**A0A287NWD9 – Protein disulfide-isomerase in Hordeum vulgare**

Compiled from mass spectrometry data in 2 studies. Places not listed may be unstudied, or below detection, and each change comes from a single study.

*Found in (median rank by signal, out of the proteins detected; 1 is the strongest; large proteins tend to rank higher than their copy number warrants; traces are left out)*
  shoot; no. 37 of 1800 (1 study)
  root; no. 47 of 1900 (1 study)
  root tip; no. 130 of 3900 (1 study)

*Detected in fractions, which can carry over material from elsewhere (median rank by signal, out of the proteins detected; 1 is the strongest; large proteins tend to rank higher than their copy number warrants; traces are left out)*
  root tip, chromosome-depleted fraction; no. 68 of 4200 (1 study)
  root tip, chromosomes; no. 240 of 3400 (1 study)